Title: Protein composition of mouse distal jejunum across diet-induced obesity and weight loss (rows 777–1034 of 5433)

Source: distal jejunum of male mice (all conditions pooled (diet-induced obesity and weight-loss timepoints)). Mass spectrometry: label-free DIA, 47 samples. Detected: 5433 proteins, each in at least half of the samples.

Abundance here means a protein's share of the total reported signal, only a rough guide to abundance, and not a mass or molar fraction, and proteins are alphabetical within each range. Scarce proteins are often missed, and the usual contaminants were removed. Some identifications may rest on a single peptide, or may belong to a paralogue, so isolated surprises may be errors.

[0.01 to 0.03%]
Acaa2
Acad9
Acat1
Ace
Actr3
Adam10
Adh5
Agr2
Ahsa1
Akr1b1
Akr1e2
Alcam
Aldh1b1
Aldh6a1
Aldh7a1
Ankrd44
Ap2a1
Ap2a2
Apex1
Apoa1
Aqp1
Arcn1
Arpc1b
Asap2
Atp5f1d
Atp6ap1
Bcam
Bche
Bpifb9a
C1qbp
Ca3
Ca4
Cacna2d1
Cacybp
Calu
Camk2d
Capg
Casp7
Cbln4
Cd151
Cd63
Cd68
Cda
Ceacam2
Ces1f
Chmp4b
Chp1
Cldn3
Col15a1
Col6a5
Cox4i1
Cpa2
Cpne1
Crot
Cth
Ctsh
Ddah2
Ddx17
Ddx39a
Ddx39b
Dhx9
Dnajc10
Dus2
Eif2s3y
Eif3d
Eif3i
Emc10
Emilin1
Eprs1
Eps8l2
Ero1a
Erp29
Ezr
Fam3b
Fcgrt
Fga
Frg1
Fuca1
Fuom
Fut8
Galnt1
Gba1
Gclm
Gfm1
Ghitm
Gmppa
Gna11
Gnas
Gnpda1
Gns
Gpx2
Gstm2
Gucy2c
Gusb
H2-DMa
H2-DMb1
H6pd
Hadh
Hba
Hdhd2
Heph
Hkdc1
Hmgcs1
Hnrnpa2b1
Hsd17b11
Hsd17b13
Hspe1
Icam1
Idh1
Ifi30
Ighm
Ighv1-62-3/Ighv1-72
Igkv5-48
Isoc1
Itga2
Itga3
Itgb3
Khk
Lama4
Lnpep
Lpcat3
Lsm6
Lsm8
Magoh
Man1a1
Man2a1
Man2b1
Map2k1
Mapre1
Mmaa
Mmp7
Mpi
Mtnd1
Mvp
Myadm
Myo6
Naaa
Nars1
Ncl
Ndufa5
Ndufb6
Ndufs1
Ndufs7
Nedd4
Nipsnap3b
Nktr
Npm3
Nrdc
Nsfl1c
Nt5e
Nutf2
P01671 – Ig kappa chain V-III region PC 7175
P01675 – Ig kappa chain V-VI region XRPC 44
P04945 – Ig kappa chain V-VI region NQ2-6.1
P84750 – Ig kappa chain V region Mem5
Pafah1b1
Papss2
Pdlim1
Pfkl
Pgls
Pgm2
Pitrm1
Plxnb2
Pm20d1
Pmm2
Polr2d
Pon3
Ppih
Ppp1r7
Ppp3ca
Ppp3cb
Prkca
Prpf8
Psmc3
Psmc6
Ptbp1
Ptgfrn
Ptgr2
Ptprc
Purb
Pycard
Rab1a
Ran
Rap1b
Rbbp9
Rcc2
Rexo2
Rpia
Rpl11
Rpl19
Rpl23a
Rpl30
Rpl34
Rpl39
Rpl7a
Rps14
Rps15
Rps21
Rps23
Rps26
Rps29
Rps6
Rps7
Rwdd1
Samhd1
Scpep1
Sec11a
Sec11c
Sephs1
Slc25a11
Slc25a13
Slc3a1
Smpdl3a
Snd1
Spcs2
Srm
Ssbp1
St14
Stom
Stoml2
Stt3a
Sult1d1
Surf4
Susd2
Synpr
Tars3
Tbc1d13
Tia1
Tkfc
Tmem109
Tmem14c
Tmem160
Tmem30b
Tpd52l2
Tpk1
Tpp2
Ttc38
Tubb2b
Tubb6
Tufm
Tut7
Twf1
Ufd1
Ufm1
Ugt1a1
Ugt2a3
Upf1
Uqcrc1
Uqcrc2
Ush1c
Usp7
Vamp2
Vapb
Vwa5a
Wars1
Wdr5
Ywhah
Zmpste24